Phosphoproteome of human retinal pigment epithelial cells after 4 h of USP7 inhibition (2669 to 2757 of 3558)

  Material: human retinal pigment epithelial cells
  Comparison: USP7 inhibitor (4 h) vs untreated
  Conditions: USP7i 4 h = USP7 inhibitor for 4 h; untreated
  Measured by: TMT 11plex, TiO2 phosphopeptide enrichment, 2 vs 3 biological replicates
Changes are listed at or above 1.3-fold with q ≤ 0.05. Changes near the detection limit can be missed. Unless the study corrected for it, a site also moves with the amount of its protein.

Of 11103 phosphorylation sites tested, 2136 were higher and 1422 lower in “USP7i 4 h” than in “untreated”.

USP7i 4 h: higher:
{"gene": "RAB11FIP5", "site": "S296", "accession": "Q9BXF6", "name": "Rab11 family-interacting protein 5", "fold change": "1.6×", "replicates agreeing": "2/2", "q": 0.006}
{"gene": "KHSRP", "site": "S181", "accession": "Q92945", "name": "Far upstream element-binding protein 2", "fold change": "1.6×", "replicates agreeing": "2/2", "q": 0.002}
{"gene": "TAGLN2", "site": "S11", "accession": "P37802", "name": "Transgelin-2", "fold change": "1.6×", "replicates agreeing": "2/2", "q": 0.003}
{"gene": "DCP1B", "site": "S147", "accession": "Q8IZD4", "name": "mRNA-decapping enzyme 1B", "fold change": "1.6×", "replicates agreeing": "2/2", "q": 0.02}
{"gene": "TMEM102", "site": "S246", "accession": "Q8N9M5", "name": "Transmembrane protein 102", "fold change": "1.6×", "replicates agreeing": "2/2", "q": 0.003}
{"gene": "LEMD3", "site": "S327", "accession": "Q9Y2U8", "name": "Inner nuclear membrane protein Man1", "fold change": "1.6×", "replicates agreeing": "2/2", "q": 0.001}
{"gene": "AUP1", "site": "S385", "accession": "Q9Y679", "name": "Lipid droplet-regulating VLDL assembly factor AUP1", "fold change": "1.6×", "replicates agreeing": "2/2", "q": 0.005}
{"gene": "GCN1", "site": "S2657", "accession": "Q92616", "name": "Stalled ribosome sensor GCN1", "fold change": "1.6×", "replicates agreeing": "2/2", "q": 0.009}
{"gene": "CDV3", "site": "S197", "accession": "Q9UKY7", "name": "Protein CDV3 homolog", "fold change": "1.6×", "replicates agreeing": "2/2", "q": 0.001}
{"gene": "STRN", "site": "S229", "accession": "O43815", "name": "Striatin", "fold change": "1.6×", "replicates agreeing": "2/2", "q": 0.02}
{"gene": "TAF7", "site": "S171", "accession": "Q15545", "name": "Transcription initiation factor TFIID subunit 7", "fold change": "1.6×", "replicates agreeing": "2/2", "q": 0.006}
{"gene": "AHNAK", "site": "S93", "accession": "Q09666", "name": "Neuroblast differentiation-associated protein AHNAK", "fold change": "1.6×", "replicates agreeing": "2/2", "q": 0.008}
{"gene": "PAWR", "site": "S233", "accession": "Q96IZ0", "name": "PRKC apoptosis WT1 regulator protein", "fold change": "1.6×", "replicates agreeing": "2/2", "q": 0.005}
{"gene": "SLC12A6", "site": "S1029 and/or S1032", "accession": "Q9UHW9", "name": "Solute carrier family 12 member 6", "fold change": "1.6×", "replicates agreeing": "2/2", "q": 0.03}
{"gene": "SDC2", "site": "S187", "accession": "P34741", "name": "Syndecan-2", "fold change": "1.6×", "replicates agreeing": "2/2", "q": 0.02}
{"gene": "ARHGAP22", "site": "S359", "accession": "Q7Z5H3", "name": "Rho GTPase-activating protein 22", "fold change": "1.6×", "replicates agreeing": "2/2", "q": 0.007}
{"gene": "TACC1", "site": "S153", "accession": "O75410", "name": "Transforming acidic coiled-coil-containing protein 1", "fold change": "1.6×", "replicates agreeing": "2/2", "q": 0.04}
{"gene": "BCAR3", "site": "S93", "accession": "O75815", "name": "Breast cancer anti-estrogen resistance protein 3", "fold change": "1.6×", "replicates agreeing": "2/2", "q": 0.02}
{"gene": "AHNAK", "site": "S1068", "accession": "Q09666", "name": "Neuroblast differentiation-associated protein AHNAK", "fold change": "1.6×", "replicates agreeing": "2/2", "q": 0.004}
{"gene": "BAD", "site": "S118", "accession": "Q92934", "name": "Bcl2-associated agonist of cell death", "fold change": "1.6×", "replicates agreeing": "2/2", "q": 0.02}
{"gene": "RANBP2", "site": "S2526", "accession": "P49792", "name": "E3 SUMO-protein ligase RanBP2", "fold change": "1.6×", "replicates agreeing": "2/2", "q": 0.01}
{"gene": "LUC7L2", "site": "S18", "accession": "Q9Y383", "name": "Putative RNA-binding protein Luc7-like 2", "fold change": "1.6×", "replicates agreeing": "2/2", "q": 0.005}
{"gene": "ARHGEF17", "site": "S764", "accession": "Q96PE2", "name": "Rho guanine nucleotide exchange factor 17", "fold change": "1.6×", "replicates agreeing": "2/2", "q": 0.04}
{"gene": "ZC3HAV1", "site": "S310", "accession": "Q7Z2W4", "name": "Zinc finger CCCH-type antiviral protein 1", "fold change": "1.6×", "replicates agreeing": "2/2", "q": 0.02}
{"gene": "AHNAK", "site": "S4912", "accession": "Q09666", "name": "Neuroblast differentiation-associated protein AHNAK", "fold change": "1.6×", "replicates agreeing": "2/2", "q": 0.02}
{"gene": "LRBA", "site": "S1488", "accession": "P50851", "name": "Lipopolysaccharide-responsive and beige-like anchor protein", "fold change": "1.6×", "replicates agreeing": "2/2", "q": 0.005}
{"gene": "DBNL", "site": "S232", "accession": "Q9UJU6", "name": "Drebrin-like protein", "fold change": "1.6×", "replicates agreeing": "2/2", "q": 0.002}
{"gene": "NUP214", "site": "S657", "accession": "P35658", "name": "Nuclear pore complex protein Nup214", "fold change": "1.6×", "replicates agreeing": "2/2", "q": 0.003}
{"gene": "PHLDB2", "site": "T898", "accession": "Q86SQ0", "name": "Pleckstrin homology-like domain family B member 2", "fold change": "1.6×", "replicates agreeing": "2/2", "q": 0.02}
{"gene": "GTSE1", "site": "S594", "accession": "Q9NYZ3", "name": "G2 and S phase-expressed protein 1", "fold change": "1.6×", "replicates agreeing": "2/2", "q": 0.002}
{"gene": "SLC20A2", "site": "S268", "accession": "Q08357", "name": "Sodium-dependent phosphate transporter 2", "fold change": "1.6×", "replicates agreeing": "2/2", "q": 0.002}
{"gene": "EIF2B4", "site": "T137", "accession": "Q9UI10", "name": "Translation initiation factor eIF2B subunit delta", "fold change": "1.6×", "replicates agreeing": "2/2", "q": 0.006}
{"gene": "ITGB1", "site": "T777", "accession": "P05556", "name": "Integrin beta-1", "fold change": "1.6×", "replicates agreeing": "2/2", "q": 0.009}
{"gene": "PPP1R13L", "site": "S158", "accession": "Q8WUF5", "name": "RelA-associated inhibitor", "fold change": "1.6×", "replicates agreeing": "2/2", "q": 0.02}
{"gene": "RPS6KA3", "site": "S415", "accession": "P51812", "name": "Ribosomal protein S6 kinase alpha-3", "fold change": "1.6×", "replicates agreeing": "2/2", "q": 0.03}
{"gene": "WDHD1", "site": "S1090", "accession": "O75717", "name": "WD repeat and HMG-box DNA-binding protein 1", "fold change": "1.6×", "replicates agreeing": "2/2", "q": 0.003}
{"gene": "MSH6", "site": "S43", "accession": "P52701", "name": "DNA mismatch repair protein Msh6", "fold change": "1.6×", "replicates agreeing": "2/2", "q": 0.003}
{"gene": "ADNP", "site": "S709", "accession": "Q9H2P0", "name": "Activity-dependent neuroprotector homeobox protein", "fold change": "1.6×", "replicates agreeing": "2/2", "q": 0.01}
{"gene": "CALU", "site": "S44", "accession": "O43852", "name": "Calumenin", "fold change": "1.6×", "replicates agreeing": "2/2", "q": 0.01}
{"gene": "PPME1", "site": "S243", "accession": "Q9Y570", "name": "Protein phosphatase methylesterase 1", "fold change": "1.6×", "replicates agreeing": "2/2", "q": 0.004}
{"gene": "DLG5", "site": "S972", "accession": "Q8TDM6", "name": "Disks large homolog 5", "fold change": "1.6×", "replicates agreeing": "2/2", "q": 0.02}
{"gene": "ERBIN", "site": "S1179", "accession": "Q96RT1", "name": "Erbin", "fold change": "1.6×", "replicates agreeing": "2/2", "q": 0.002}
{"gene": "PCNP", "site": "S147", "accession": "Q8WW12", "name": "PEST proteolytic signal-containing nuclear protein", "fold change": "1.6×", "replicates agreeing": "2/2", "q": 0.04}
{"gene": "RBM34", "site": "S146", "accession": "P42696", "name": "RNA-binding protein 34", "fold change": "1.6×", "replicates agreeing": "2/2", "q": 0.01}
{"gene": "TJP1", "site": "S1051", "accession": "Q07157", "name": "Tight junction protein 1", "fold change": "1.6×", "replicates agreeing": "2/2", "q": 0.04}

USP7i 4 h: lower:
{"gene": "NCOA6", "site": "S1809", "protein id": "Q14686", "name": "Nuclear receptor coactivator 6", "fold change": "1.3×", "replicates agreeing": "2/2", "q": 0.02}
{"gene": "PWP1", "site": "S50", "protein id": "Q13610", "name": "Periodic tryptophan protein 1 homolog", "fold change": "1.3×", "replicates agreeing": "2/2", "q": 0.008}
{"gene": "EPB41L2", "site": "S598", "protein id": "O43491", "name": "Band 4.1-like protein 2", "fold change": "1.3×", "replicates agreeing": "2/2", "q": 0.009}
{"gene": "C9orf78", "site": "S15", "protein id": "Q9NZ63", "name": "Splicing factor C9orf78", "fold change": "1.3×", "replicates agreeing": "2/2", "q": 0.009}
{"gene": "TMPO", "site": "T160", "protein id": "P42166", "name": "Lamina-associated polypeptide 2, isoform alpha", "fold change": "1.3×", "replicates agreeing": "2/2", "q": 0.04}
{"gene": "PLEC", "site": "S4622", "protein id": "Q15149", "name": "Plectin", "fold change": "1.3×", "replicates agreeing": "2/2", "q": 0.03}
{"gene": "FRMD8/FRMD8P1", "site": "S24", "protein id": "Q9BZ67", "name": "FERM domain-containing protein 8", "fold change": "1.3×", "replicates agreeing": "2/2", "q": 0.03}
{"gene": "RBBP6", "site": "T1194", "protein id": "Q7Z6E9", "name": "E3 ubiquitin-protein ligase RBBP6", "fold change": "1.3×", "replicates agreeing": "2/2", "q": 0.04}
{"gene": "RAI1", "site": "S1192", "protein id": "Q7Z5J4", "name": "Retinoic acid-induced protein 1", "fold change": "1.3×", "replicates agreeing": "2/2", "q": 0.01}
{"gene": "RRBP1", "site": "S583", "protein id": "Q9P2E9", "name": "Ribosome-binding protein 1", "fold change": "1.3×", "replicates agreeing": "2/2", "q": 0.01}
{"gene": "PDS5B", "site": "S1166", "protein id": "Q9NTI5", "name": "Sister chromatid cohesion protein PDS5 homolog B", "fold change": "1.3×", "replicates agreeing": "2/2", "q": 0.01}
{"gene": "VPS4B", "site": "S102", "protein id": "O75351", "name": "Vacuolar protein sorting-associated protein 4B", "fold change": "1.3×", "replicates agreeing": "2/2", "q": 0.02}
{"gene": "TMX2", "site": "S288", "protein id": "Q9Y320", "name": "Thioredoxin-related transmembrane protein 2", "fold change": "1.3×", "replicates agreeing": "2/2", "q": 0.03}
{"gene": "HSP90AA1", "site": "S453", "protein id": "P07900", "name": "Heat shock protein HSP 90-alpha", "fold change": "1.3×", "replicates agreeing": "2/2", "q": 0.03}
{"gene": "BRIP1", "site": "S1032", "protein id": "Q9BX63", "name": "Fanconi anemia group J protein", "fold change": "1.3×", "replicates agreeing": "2/2", "q": 0.01}
{"gene": "FIP1L1", "site": "S304", "protein id": "Q6UN15", "name": "Pre-mRNA 3'-end-processing factor FIP1", "fold change": "1.3×", "replicates agreeing": "2/2", "q": 0.02}
{"gene": "PTMS", "site": "S13", "protein id": "P20962", "name": "Parathymosin", "fold change": "1.3×", "replicates agreeing": "2/2", "q": 0.03}
{"gene": "CDK13", "site": "S383", "protein id": "Q14004", "name": "Cyclin-dependent kinase 13", "fold change": "1.3×", "replicates agreeing": "2/2", "q": 0.01}
{"gene": "RPS10/RPS10P5", "site": "S146", "protein id": "P46783", "name": "Small ribosomal subunit protein eS10", "fold change": "1.3×", "replicates agreeing": "2/2", "q": 0.01}
{"gene": "ZC3H13", "site": "S372", "protein id": "Q5T200", "name": "Zinc finger CCCH domain-containing protein 13", "fold change": "1.3×", "replicates agreeing": "2/2", "q": 0.03}
{"gene": "SRSF11", "site": "S412", "protein id": "Q05519", "name": "Serine/arginine-rich splicing factor 11", "fold change": "1.3×", "replicates agreeing": "2/2", "q": 0.04}
{"gene": "BCL9L", "site": "S88", "protein id": "Q86UU0", "name": "B-cell CLL/lymphoma 9-like protein", "fold change": "1.3×", "replicates agreeing": "2/2", "q": 0.03}
{"gene": "DNMT1", "site": "S714", "protein id": "P26358", "name": "DNA (cytosine-5)-methyltransferase 1", "fold change": "1.3×", "replicates agreeing": "2/2", "q": 0.01}
{"gene": "SRRM2", "site": "T2125", "protein id": "Q9UQ35", "name": "Serine/arginine repetitive matrix protein 2", "fold change": "1.3×", "replicates agreeing": "2/2", "q": 0.03}
{"gene": "BAG6", "site": "S964", "protein id": "P46379", "name": "Large proline-rich protein BAG6", "fold change": "1.3×", "replicates agreeing": "2/2", "q": 0.01}
{"gene": "AKAP12", "site": "S1391", "protein id": "Q02952", "name": "A-kinase anchor protein 12", "fold change": "1.3×", "replicates agreeing": "2/2", "q": 0.04}
{"gene": "AHNAK", "site": "S115", "protein id": "Q09666", "name": "Neuroblast differentiation-associated protein AHNAK", "fold change": "1.3×", "replicates agreeing": "2/2", "q": 0.01}
{"gene": "THRAP3", "site": "S253", "protein id": "Q9Y2W1", "name": "Thyroid hormone receptor-associated protein 3", "fold change": "1.3×", "replicates agreeing": "2/2", "q": 0.01}
{"gene": "CTU2", "site": "S508", "protein id": "Q2VPK5", "name": "Cytoplasmic tRNA 2-thiolation protein 2", "fold change": "1.3×", "replicates agreeing": "2/2", "q": 0.03}
{"gene": "SRRM1", "site": "S616", "protein id": "Q8IYB3", "name": "Serine/arginine repetitive matrix protein 1", "fold change": "1.3×", "replicates agreeing": "2/2", "q": 0.009}
{"gene": "MAP1S", "site": "S640", "protein id": "Q66K74", "name": "Microtubule-associated protein 1S", "fold change": "1.3×", "replicates agreeing": "2/2", "q": 0.01}
{"gene": "TNKS1BP1", "site": "S494", "protein id": "Q9C0C2", "name": "182 kDa tankyrase-1-binding protein", "fold change": "1.3×", "replicates agreeing": "2/2", "q": 0.01}
{"gene": "IGF2BP3", "site": "S184", "protein id": "O00425", "name": "Insulin-like growth factor 2 mRNA-binding protein 3", "fold change": "1.3×", "replicates agreeing": "2/2", "q": 0.02}
{"gene": "DHX16", "site": "S106", "protein id": "O60231", "name": "Pre-mRNA-splicing factor ATP-dependent RNA helicase DHX16", "fold change": "1.3×", "replicates agreeing": "2/2", "q": 0.03}
{"gene": "LMNA", "site": "S12", "protein id": "P02545", "name": "Prelamin-A/C", "fold change": "1.3×", "replicates agreeing": "2/2", "q": 0.01}
{"gene": "PHF14", "site": "S302", "protein id": "O94880", "name": "PHD finger protein 14", "fold change": "1.3×", "replicates agreeing": "2/2", "q": 0.02}
{"gene": "BCLAF1", "site": "S285", "protein id": "Q9NYF8", "name": "Bcl-2-associated transcription factor 1", "fold change": "1.3×", "replicates agreeing": "2/2", "q": 0.02}
{"gene": "U2AF2", "site": "S79", "protein id": "P26368", "name": "Splicing factor U2AF 65 kDa subunit", "fold change": "1.3×", "replicates agreeing": "2/2", "q": 0.008}
{"gene": "LARP4", "site": "S673", "protein id": "Q71RC2", "name": "La-related protein 4", "fold change": "1.3×", "replicates agreeing": "2/2", "q": 0.02}
{"gene": "DDA1", "site": "S33", "protein id": "Q9BW61", "name": "DET1- and DDB1-associated protein 1", "fold change": "1.3×", "replicates agreeing": "2/2", "q": 0.05}
{"gene": "CAD", "site": "S1859", "protein id": "P27708", "name": "Multifunctional protein CAD", "fold change": "1.3×", "replicates agreeing": "2/2", "q": 0.01}
{"gene": "BCLAF1", "site": "S290", "protein id": "Q9NYF8", "name": "Bcl-2-associated transcription factor 1", "fold change": "1.3×", "replicates agreeing": "2/2", "q": 0.03}
{"gene": "TOPORS", "site": "S570", "protein id": "Q9NS56", "name": "E3 ubiquitin-protein ligase Topors", "fold change": "1.3×", "replicates agreeing": "2/2", "q": 0.03}
{"gene": "ADD2", "site": "S617", "protein id": "P35612", "name": "Beta-adducin", "fold change": "1.3×", "replicates agreeing": "2/2", "q": 0.03}